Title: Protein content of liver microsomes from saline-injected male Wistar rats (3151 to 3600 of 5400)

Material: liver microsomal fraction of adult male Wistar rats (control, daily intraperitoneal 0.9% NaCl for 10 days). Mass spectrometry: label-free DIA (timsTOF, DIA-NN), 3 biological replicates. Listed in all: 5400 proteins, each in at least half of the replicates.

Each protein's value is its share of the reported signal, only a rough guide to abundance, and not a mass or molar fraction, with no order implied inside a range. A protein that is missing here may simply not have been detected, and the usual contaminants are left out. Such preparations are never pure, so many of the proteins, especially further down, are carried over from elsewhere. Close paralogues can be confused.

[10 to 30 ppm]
Ig-like domain-containing protein (A0ABK0KWY6)
Ig-like domain-containing protein (A0ABK0L7M0)
Ig-like domain-containing protein (A0ABK0LD87)
Ig-like domain-containing protein (A0ABK0LM72)
Ig-like domain-containing protein (A0ABK0LP92)
Ig-like domain-containing protein (A0ABK0M4U1)
THUMP domain containing 1 (AABR07005588.1)
Golgi apparatus membrane protein TVP23 homolog (AABR07006081.1)
Lysosomal trafficking regulator (AABR07028902.1)
Ig-like domain-containing protein (AABR07034730.2)
Protein AAR2 homolog (Aar2)
Phospholipid-transporting ATPase ABCA3 (Abca3)
P-type phospholipid transporter (Abcb1a)
ATP binding cassette subfamily F member 2 (Abcf2)
Broad substrate specificity ATP-binding cassette transporter ABCG2 (Abcg2)
ATP-binding cassette sub-family G member 8 (Abcg8)
Abl interactor 1 (Abi1)
3-ketoacyl-CoA thiolase B, peroxisomal (Acaa1b)
Acyl-CoA dehydrogenase family, member 10 (Acad10)
Acetyl-coenzyme A thioesterase (Acot12)
Acyl-coenzyme A synthetase ACSM5, mitochondrial (Acsm5)
N-acyl-aromatic-L-amino acid amidohydrolase (carboxylate-forming) (Acy3)
ADAM metallopeptidase domain 9 (Adam9)
Alpha-adducin (Add1)
Adhesion G protein-coupled receptor E4 (Adgre4)
Adhesion G protein-coupled receptor F5 (Adgrf5)
Adenylosuccinate synthetase isozyme 1 (Adss1)
Afadin (Afdn)
AFG3 (ATPase family gene 3)-like 1 (Afg3l1)
GTP:AMP phosphotransferase AK3, mitochondrial (Ak3)
UDP-N-acetylglucosamine transferase subunit ALG14 (Alg14)
Dolichyl pyrophosphate Man9GlcNAc2 alpha-1,3-glucosyltransferase (Alg6)
Ankyrin repeat and FYVE domain containing 1 (Ankfy1)
Ankyrin repeat domain-containing protein 17 (Ankrd17)
Adaptor related protein complex 3 subunit sigma 2 (Ap3s2)
DNA repair nuclease/redox regulator APEX1 (Apex1)
Methylthioribulose-1-phosphate dehydratase (Apip)
ADP-ribosylation factor GTPase-activating protein 1 (Arfgap1)
Brefeldin A-inhibited guanine nucleotide-exchange protein 1 (Arfgef1)
cAMP-regulated phosphoprotein 19 (Arpp19)
NAD(P)(+)--arginine ADP-ribosyltransferase (Art4)
ARVCF, delta catenin family member (Arvcf)
Isoaspartyl peptidase/L-asparaginase (Asrgl1)
Plasma membrane calcium-transporting ATPase 1 (Atp2b1)
Renin receptor (Atp6ap2)
V-type proton ATPase subunit C 1 (Atp6v1c1)
Ataxin-10 (Atxn10)
Methylglutaconyl-CoA hydratase, mitochondrial (Auh)
Vasopressin V1a receptor (Avpr1a)
BRISC and BRCA1-A complex member 2 (Babam2)
Bifunctional apoptosis regulator (Bfar)
BMS1 ribosome biogenesis factor (Bms1)
BolA-like protein 2 (Bola2)
Lys-63-specific deubiquitinase BRCC36 (Brcc3)
BTB domain containing 2 (Btbd2)
BUB3 mitotic checkpoint protein (Bub3)
Similar to human chromosome 17 open reading frame 75 (C10h17orf75)
Dynactin subunit 1 (C4h2orf81)
Similar to human chromosome 8 open reading frame 33 (C7h8orf33)
Calcium binding protein 39 (Cab39)
Calcitonin gene-related peptide type 1 receptor (Calcrl)
Cathelicidin antimicrobial peptide (Camp)
Calpain-2 catalytic subunit (Capn2)
Calpain-5 (Capn5)
Calpain small subunit 1 (Capns1)
Caspase-3 (Casp3)
Caveolae-associated protein 1 (Cavin1)
Cell division cycle and apoptosis regulator protein 1 (Ccar1)
Coiled-coil domain containing 126 (Ccdc126)
Coiled-coil domain-containing protein 134 (Ccdc134)
Cell division cycle 16 (Cdc16)
Serine/threonine-protein kinase MRCK beta (Cdc42bpb)
Centrin 2 (Cetn2)
Chromodomain helicase DNA binding protein 2 (Chd2)
Charged multivesicular body protein 2A (Chmp2a)
Cysteine and histidine-rich domain-containing protein 1 (Chordc1)
CDGSH iron sulfur domain 3 (Cisd3)
H(+)/Cl(-) exchange transporter 3 (Clcn3)
C-type lectin domain family 14 member A (Clec14a)
Calmin (Clmn)
Battenin (Cln3)
Protein CMSS1 (Cmss1)
CKLF-like MARVEL transmembrane domain containing 8 (Cmtm8)
Calponin-3 (Cnn3)
CCR4-NOT transcription complex subunit 9 (Cnot9)
Cytochrome c oxidase assembly factor 4 homolog (Coa4)
Cytochrome c oxidase assembly factor 5 (Coa5)
Collagen alpha-1(I) chain (Col1a1)
COMM domain-containing protein 1 (Commd1)
COMM domain-containing protein 3 (Commd3)
COMM domain containing 4 (Commd4)
COMM domain-containing protein 5 (Commd5)
COMM domain containing 9 (Commd9)
COP9 signalosome complex subunit 3 (Cops3)
COP9 signalosome subunit 7A (Cops7a)
Cytochrome c oxidase assembly protein COX20, mitochondrial (Cox20)
Carboxypeptidase B2 (Cpb2)
Cardiolipin synthase (CMP-forming) (Crls1)
Ketimine reductase mu-crystallin (Crym)
Tyrosine-protein kinase CSK (Csk)
protein-serine/threonine phosphatase (Ctdsp1)
Cathepsin S (Ctss)
unspecific monooxygenase (Cyp2j16)
Cytochrome P450 2U1 (Cyp2u1)
Cytochrome P450 3A (Cyp3a62)
Cytochrome P450 4A12 (Cyp4a12)
D-2-hydroxyglutarate dehydrogenase, mitochondrial (D2hgdh)
DDB1- and CUL4-associated factor 13 (Dcaf13)
RNA helicase (Ddx19b)
ATP-dependent RNA helicase (Ddx31)
RNA helicase (Ddx54)
DENN domain containing 4A (Dennd4a)
Diablo IAP-binding mitochondrial protein (Diablo)
rRNA adenine N(6)-methyltransferase (Dimt1)
Divergent protein kinase domain 1A (Dipk1a)
Dystrophin (Dmd)
Dmx-like 2 (Dmxl2)
DnaJ homolog subfamily B member 6 (Dnajb6)
DnaJ homolog subfamily C member 5 (Dnajc5)
Deoxyribonuclease-2-alpha (Dnase2)
Dedicator of cyto-kinesis 1 (Dock1)
Dpy-19 like C-mannosyltransferase 3 (Dpy19l3)
EBNA1 binding protein 2 (Ebna1bp2)
Ecm29 proteasome adaptor and scaffold (Ecpas)
Elongation factor 1-delta (Eef1d)
eIF-2-alpha kinase GCN2 (Eif2ak4)
Elongation of very long chain fatty acids protein (Elovl1)
Elongator complex protein 2 (Elp2)
Enolase-phosphatase E1 (Enoph1)
bis(5'-adenosyl)-triphosphatase (Enpp4)
Ectonucleotide pyrophosphatase/phosphodiesterase family member 5 (Enpp5)
Ig-like domain-containing protein (ENSRNOG00000066406)
Ig-like domain-containing protein (ENSRNOG00000068055)
Ig-like domain-containing protein (ENSRNOG00000070134)
Ectonucleoside triphosphate diphosphohydrolase 8 (Entpd8)
Epidermal growth factor receptor pathway substrate 15 (Eps15)
Epidermal growth factor receptor pathway substrate 15-like 1 (Eps15l1)
Epidermal growth factor receptor kinase substrate 8-like protein 2 (Eps8l2)
Estrogen receptor (Esr1)
Eukaryotic peptide chain release factor subunit 1 (Etf1)
Persulfide dioxygenase ETHE1, mitochondrial (Ethe1)
Exo/endonuclease G (Exog)
Exostosin glycosyltransferase 2 (Ext2)
Coagulation factor X (F10)
Coagulation factor XII (F12)
Coagulation factor VII (F7)
Protein FAM3C (Fam3c)
Family with sequence similarity 83, member H (Fam83h)
Family with sequence similarity 98, member B, pseudogene 1 (Fam98b)
Fibrillin 2 (Fbn2)
Ficolin-1 (Fcn1)
NADPH:adrenodoxin oxidoreductase, mitochondrial (Fdxr)
FERM domain containing kindlin 3 (Fermt3)
FGGY carbohydrate kinase domain containing (Fggy)
peptidylprolyl isomerase (Fkbp3)
Peptidyl-prolyl cis-trans isomerase FKBP4 (Fkbp4)
Peptidyl-prolyl cis-trans isomerase FKBP9 (Fkbp9)
Dimethylaniline monooxygenase [N-oxide-forming] 4 (Fmo4)
Fragile X messenger ribonucleoprotein 1 (Fmr1)
Focadhesin (Focad)
Uncharacterized protein C6orf47 homolog (G4)
Lysosomal alpha-glucosidase (Gaa)
Gamma-aminobutyric acid receptor-associated protein-like 2 (Gabarapl2)
Gem (nuclear organelle) associated protein 4 (Gemin4)
Gem (nuclear organelle) associated protein 8 (Gemin8)
Elongation factor G, mitochondrial (Gfm1)
GID complex subunit 4 (Gid4)
Alpha-galactosidase (Gla)
Glutaredoxin-related protein 5, mitochondrial (Glrx5)
Glia maturation factor beta (Gmfb)
Dihydroxyacetone phosphate acyltransferase (Gnpat)
N-acetylglucosamine-6-sulfatase (Gns)
Golgin subfamily A member 7 (Golga7)
Glutathione S-transferase alpha-5 (Gsta5)
Transcription initiation factor IIB (Gtf2b)
Histone H1.1 (H1-1)
Histone deacetylase 1 (Hdac1)
HEAT repeat-containing protein 1 (Heatr1)
E3 ubiquitin-protein ligase (Hectd1)
E3 ubiquitin-protein ligase HERC2 (Herc2)
Probable E3 ubiquitin-protein ligase HERC4 (Herc4)
Protein HEXIM1 (Hexim1)
High mobility group protein B2 (Hmgb2)
Hepatocyte nuclear factor 4-alpha (Hnf4a)
E3 ubiquitin-protein ligase HUWE1 (Huwe1)
Hydroxylysine kinase (Hykk)
Isocitrate dehydrogenase [NAD] subunit beta, mitochondrial (Idh3B)
Integrator complex subunit 1 (Ints1)
Ubiquitin-like protein ISG15 (Isg15)
Immunoglobulin superfamily containing leucine-rich repeat (Islr)
Inositol-3-phosphate synthase 1 (Isyna1)
Tyrosine-protein kinase (Jak1)
KIAA0319 like (Kiaa0319l)
Kinesin family member 13B (Kif13b)
Importin subunit alpha (Kpna6)
Krev interaction trapped protein 1 (Krit1)
La ribonucleoprotein 4B (Larp4b)
Inner nuclear membrane protein Man1 (Lemd3)
LIM and senescent cell antigen-like-containing domain protein (Lims2)
Serine/threonine-protein kinase LMTK2 (Lmtk2)
Zinc finger protein 709-like (LOC102546572)
Cytochrome P450 (LOC103691092)
Lon protease homolog, mitochondrial (Lonp1)
Leucine rich repeats and calponin homology domain containing 4 (Lrch4)
Leucine rich repeat containing 25 (Lrrc25)
Limbic system-associated membrane protein (Lsamp)
U6 snRNA-associated Sm-like protein LSm7 (Lsm7)
LUC7-like (Luc7l1)
Luc7-like protein (Luc7l3)
Cell growth-regulating nucleolar protein (Lyar)
Microtubule-actin crosslinking factor 1 (Macf1)
Protein MAK16 homolog (Mak16)
alpha-1,2-Mannosidase (Man1c1)
Alpha-mannosidase (Man2b1)
Dual specificity mitogen-activated protein kinase kinase 2 (Map2k2)
Mitogen-activated protein kinase 1 (Mapk1)
Acyl-coenzyme A thioesterase MBLAC2 (Mblac2)
Granzyme-like protein 2 (Mcpt10)
Mast cell protease 2 (Mcpt2)
MTOR-associated protein MEAK7 (Meak7)
Mediator of RNA polymerase II transcription subunit 1 (Med1)
Mediator of RNA polymerase II transcription subunit 23 (Med23)
Mediator of RNA polymerase II transcription subunit 4 (Med4)
Protein MEMO1 (Memo1)
Tyrosine-protein kinase Mer (Mertk)
Methionine aminopeptidase 2 (Metap2)
Mitochondrial fission factor (Mff)
Mitofusin-1 (Mfn1)
Lysosomal dipeptide transporter MFSD1 (Mfsd1)
Maltase-glucoamylase 2 (Mgam)
Alpha-1,3-mannosyl-glycoprotein 4-beta-N-acetylglucosaminyltransferase B (Mgat4b)
Calcium uptake protein 1, mitochondrial (Micu1)
Misshapen-like kinase 1 (Mink1)
Muskelin (Mkln1)
Motile sperm domain-containing protein 1 (Mospd1)
Motile sperm domain-containing protein 3 (Mospd3)
Methylthioribose-1-phosphate isomerase (Mri1)
Large ribosomal subunit protein uL14m (Mrpl14)
Large ribosomal subunit protein mL42 (Mrpl42)
Metaxin (Mtx3)
Myosin-10 (Myh10)
Myosin XVIIIa (Myo18a)
Myosin IXb (Myo9b)
Myogenesis-regulating glycosidase (Myorg)
N-alpha-acetyltransferase 50 (Naa50)
Nucleoporin NDC1 (Ndc1)
E3 ubiquitin-protein ligase NEDD4-like (Nedd4l)
Neuralized-like protein 4 (Neurl4)
Nuclear factor 1 (Nfib)
Cysteine desulfurase (Nfs1)
Na(+)/H(+) exchange regulatory cofactor NHE-RF (Nherf2)
MKI67 FHA domain-interacting nucleolar phosphoprotein (Nifk)
NIPA-like domain containing 1 (Nipal1)
Notchless protein homolog 1 (Nle1)
Neurolysin, mitochondrial (Nln)
Nicotinamide-nucleotide adenylyltransferase (Nmnat1)
NmrA-like family domain-containing protein 1 (Nmral1)
NOC2-like nucleolar associated transcriptional repressor (Noc2l)
Atrial natriuretic peptide receptor 1 (Npr1)
Neuroplastin (Nptn)
Ribosyldihydronicotinamide dehydrogenase [quinone] (Nqo2)
Nardilysin (Nrdc)
Ribosome biogenesis protein NSA2 homolog (Nsa2)
Cytosolic purine 5'-nucleotidase (Nt5c2)
5'-nucleotidase (Nt5c3a)
Cytosolic Fe-S cluster assembly factor NUBP2 (Nubp2)
Nuclear mitotic apparatus protein 1 (Numa1)
Protein numb homolog (Numb)
Nucleoporin 155 (Nup155)
Nucleoporin 160 (Nup160)
Nucleoporin NUP35 (Nup35)
Nuclear pore complex protein Nup85 (Nup85)
2-oxoglutarate and iron-dependent oxygenase domain-containing protein 3 (Ogfod3)
Ubiquitin thioesterase OTUB1 (Otub1)
Ig gamma-2C chain C region (P20762)
Prolyl 4-hydroxylase subunit alpha-1 (P4ha1)
Paralemmin A kinase anchor protein (Pakap)
PAX3 and PAX7 binding protein 1 (Paxbp1)
Protocadherin 1 (Pcdh1)
Proprotein convertase subtilisin/kexin type 5 (Pcsk5)
Phosphatidylcholine transfer protein (Pctp)
28 kDa heat- and acid-stable phosphoprotein (Pdap1)
cGMP-inhibited 3',5'-cyclic phosphodiesterase 3B (Pde3b)
Peflin (Pef1)
Xaa-Pro dipeptidase (Pepd)
Peroxisomal ATPase PEX1 (Pex1)
Peroxisomal membrane protein 11A (Pex11a)
Peroxisomal biogenesis factor 11 beta (Pex11b)
Prefoldin subunit 1 (Pfdn1)
Prefoldin subunit 5 (Pfdn5)
CDP-diacylglycerol--glycerol-3-phosphate 3-phosphatidyltransferase (Pgs1)
GPI-anchor transamidase component PIGU (Pigu)
GPI alpha-1,4-mannosyltransferase I, stabilizing subunit (Pigx)
Phosphoinositide-3-kinase adaptor protein 1 (Pik3ap1)
Phosphoinositide 3-kinase regulatory subunit 4 (Pik3r4)
Phosphatidylinositol transfer protein alpha isoform (Pitpna)
Pyruvate kinase (Pkml1)
Plakophilin-2 (Pkp2)
1-phosphatidylinositol 4,5-bisphosphate phosphodiesterase gamma-1 (Plcg1)
Plastin 1 (Pls1)
DNA-directed RNA polymerase subunit (Polr2i)
Phosphopantothenate--cysteine ligase (Ppcs)
PPFIA binding protein 2 (Ppfibp2)
Protein phosphatase 1 regulatory subunit 14A (Ppp1r14a)
Serine/threonine-protein phosphatase 2A 55 kDa regulatory subunit B alpha isoform (Ppp2r2a)
Serine/threonine-protein phosphatase 2A 56 kDa regulatory subunit (Ppp2r5d)
Palmitoyl-protein thioesterase 1 (Ppt1)
Bone marrow proteoglycan (Prg2)
5'-AMP-activated protein kinase catalytic subunit alpha-1 (Prkaa1)
Protein kinase C alpha type (Prkca)
Protein kinase C iota type (Prkci)
protein kinase C (Prkd3)
Phosphatidylserine synthase 1 (Ptdss1)
Prostaglandin F2 receptor negative regulator (Ptgfrn)
Tyrosine-protein phosphatase non-receptor type 1 (Ptpn1)
Receptor-type tyrosine-protein phosphatase C (Ptprc)
Periodic tryptophan protein 2 homolog (Pwp2)
Alpha-1,4 glucan phosphorylase (Pygm)
Queuosine 5'-phosphate N-glycosylase/hydrolase (Qng1)
RAB24, member RAS oncogene family (Rab24)
RAB2B, member RAS oncogene family (Rab2b)
RAB30, member RAS onco family (Rab30)
Ras-related protein Rab (Rab32)
Geranylgeranyl transferase type-2 subunit alpha (Rabggta)
Ras-related protein Ral-B (Ralb)
RAN binding protein 1 (Ranbp1)
Ran-binding protein 6 (Ranbp6)
Retinoic acid receptor responder protein 2 (Rarres2)
Splicing factor 45 (Rbm17)
RNA binding motif, single stranded interacting protein 2 (Rbms2)
RNA binding protein, mRNA processing factor 2 (Rbpms2)
Retinol dehydrogenase 14 (Rdh14)
RING-type E3 ubiquitin transferase (Rnf126)
E3 ubiquitin-protein ligase RNFT1 (Rnft1)
Aminopeptidase B (Rnpep)
RNA-binding protein with serine-rich domain 1 (Rnps1)
Ribosome production factor 1 (Rpf1)
ribose-5-phosphate isomerase (Rpia)
Ribonuclease P protein subunit p30 (Rpp30)
RAS related 2 (Rras2)
Probable ribosome biogenesis protein RLP24 (Rsl24d1)
RUN and FYVE domain containing 3 (Rufy3)
Serum amyloid A protein (Saa4)
SAP domain-containing ribonucleoprotein (Sarnp)
U4/U6.U5 tri-snRNP-associated protein 1 (Sart1)
SAYSVFN motif domain containing 1 (Saysd1)
Thymidine phosphorylase (Sco2)
Serine dehydratase-like (Sdsl)
Signal peptidase complex catalytic subunit SEC11C (Sec11c)
Nucleoporin SEH1 (Seh1l)
Semaphorin-4G (Sema4g)
SUMO specific peptidase 3 (Senp3)
Selenide, water dikinase 1 (Sephs1)
Corticosteroid-binding globulin (Serpina6)
Vesicle transport protein (Sft2d3)
Suppressor of IKBKE 1 (Sike1)
Tyrosine-protein phosphatase non-receptor type substrate 1 (Sirpa)
NAD-dependent protein deacylase sirtuin-5, mitochondrial (Sirt5)
Sialin (Slc17a5)
Solute carrier family 2, facilitated glucose transporter member 8 (Slc2a8)
Solute carrier family 35 member E1 (Slc35e1)
Neutral amino acid transporter 9 (Slc38a9)
Amino acid transporter heavy chain SLC3A2 (Slc3a2)
Choline transporter-like protein (Slc44a2)
Sugar transporter SWEET1 (Slc50a1)
Cationic amino acid transporter 2 (Slc7a2)
Sodium/hydrogen exchanger 8 (Slc9a8)
SWI/SNF related, matrix associated, actin dependent regulator of chromatin, subfamily a, member 2 (Smarca2)
Small integral membrane protein 14 (Smim14)
Sorting nexin-1 (Snx1)
Sorting nexin-2 (Snx2)
Sorting nexin-5 (Snx5)
Sortilin (Sort1)
C-Jun-amino-terminal kinase-interacting protein 4 (Spag9)
sphingosine kinase (Sphk2)
Kunitz-type protease inhibitor 2 (Spint2)
Secreted phosphoprotein 24 (Spp2)
Serine palmitoyltransferase 1 (Sptlc1)
Polyprenal reductase (Srd5a3)
Serine and arginine repetitive matrix 1 (Srrm1)
StAR-related lipid transfer protein 3 (Stard3)
Signal transducer and activator of transcription (Stat1)
Syntaxin-6 (Stx6)
Syntaxin-binding protein 2 (Stxbp2)
Syntaxin binding protein 3 (Stxbp3)
Activated RNA polymerase II transcriptional coactivator p15 (Sub1)
Protein SGT1 homolog (Sugt1)
Sulfotransferase (Sult2a2)
Sulfatase modifying factor 1 (Sumf1)
Sad1 and UNC84 domain containing 2 (Sun2)
Symplekin scaffold protein (Sympk)
SZT2 subunit of KICSTOR complex (Szt2)
Transcription initiation factor TFIID subunit 6 (Taf6)
TBC1 domain family, member 17 (Tbc1d17)
Testis expressed 10 (Tex10)
Trafficking from ER to golgi regulator (Tfg)
Tuftelin-interacting protein 11 (Tfip11)
Thrombospondin-1 (Thbs1)
Threonine synthase-like 2 (Thnsl2)
THO complex subunit 7 (Thoc7)
Mitochondrial import inner membrane translocase subunit TIM22 (Timm22)
Complex I assembly factor TIMMDC1, mitochondrial (Timmdc1)
Transmembrane protein 150A (Tmem150a)
Putative divalent cation/proton antiporter TMEM165 (Tmem165)
Transmembrane protein with metallophosphoesterase domain (Tmppe)
Tensin 2 (Tns2)
DNA topoisomerase 1 (Top1)
Torsin-2A (Tor2a)
Two pore calcium channel protein 1 (Tpcn1)
Two pore segment channel 2 (Tpcn2)
Trafficking protein particle complex subunit 2B (Trappc2b)
Trafficking protein particle complex subunit 8 (Trappc8)
E3 ubiquitin-protein ligase TRIM56 (Trim56)
Tetraspanin (Tspan14)
Tetraspanin (Tspan6)
Tetratricopeptide repeat protein 1 (Ttc1)
Tubulin gamma-1 chain (Tubg1)
U2 snRNP-associated SURP motif-containing protein (U2surp)
Ubiquitin associated protein 2-like (Ubap2l)
Ubiquitin-conjugating enzyme E2 H (Ube2h)
Ubiquitin-conjugating enzyme E2 K (Ube2k)
Ubiquitin-conjugating enzyme E2R 2 (Ube2r2)
Ubiquitin conjugating enzyme E2 V1 (Ube2v1)
Ubiquitin-like protein 4A (Ubl4a)
Ubiquilin-4 (Ubqln4)
Ubiquitin recognition factor in ER-associated degradation protein 1 (Ufd1)
Uridine 5'-monophosphate synthase (Umps)
Ubiquinol-cytochrome-c reductase complex assembly factor 2 (Uqcc2)
Uroporphyrinogen decarboxylase (Urod)
ubiquitinyl hydrolase 1 (Usp24)
Ubiquitin carboxyl-terminal hydrolase (Usp5)
Vacuolar protein sorting-associated protein 18 homolog (Vps18)
VPS26 retromer complex component B (Vps26b)
Vacuolar protein sorting-associated protein 51 homolog (Vps51)
Wiskott-Aldrich syndrome protein family member (Wasf2)
Ribosome biogenesis protein WDR12 (Wdr12)
GATOR2 complex protein WDR24 (Wdr24)
WD repeat-containing protein 37 (Wdr37)
WD repeat domain phosphoinositide-interacting protein 4 (Wdr45)
WD repeat-containing protein 48 (Wdr48)
WD repeat-containing protein 7 (Wdr7)
WD repeat-containing protein 75 (Wdr75)
WD repeat-containing protein 81 (Wdr81)
E3 ubiquitin-protein ligase XIAP (Xiap)
Protein archease (Zbtb8os)
Zinc finger CCCH domain-containing protein 15 (Zc3h15)
Zinc finger CCCH-type containing 7B (Zc3h7b)
Zinc finger protein 446 (Zfp446)
Zinc finger protein 57 (Zfp57)
Zinc finger protein 593 (Zfp593)